# RNA-binding protein Rsf1 (Rsf1) in Drosophila melanogaster [Q24491]

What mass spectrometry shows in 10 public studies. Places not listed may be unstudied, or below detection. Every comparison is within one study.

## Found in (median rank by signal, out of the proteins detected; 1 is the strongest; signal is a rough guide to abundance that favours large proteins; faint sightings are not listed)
head | #1200 of 4600 (4 studies, 400 to 1600)
larva | #1900 of 5100 (2 studies, 1400 to 2400)
prepupa | #2600 of 6900 (1 study)
testis | #3100 of 5700 (1 study)

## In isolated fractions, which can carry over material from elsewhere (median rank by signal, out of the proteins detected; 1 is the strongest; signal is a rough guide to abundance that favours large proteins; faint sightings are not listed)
embryo, nucleus | #490 of 3600 (1 study)
L2-4 cells, final pellet | #920 of 3300 (1 study)

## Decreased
P. entomophila infection (16 h) vs uninfected, in dissected guts of adult male Drosophila melanogaster: 1.7× (n=5)
P. entomophila infection (16 h) vs uninfected, in dissected guts of adult female Drosophila melanogaster: 2× (n=5)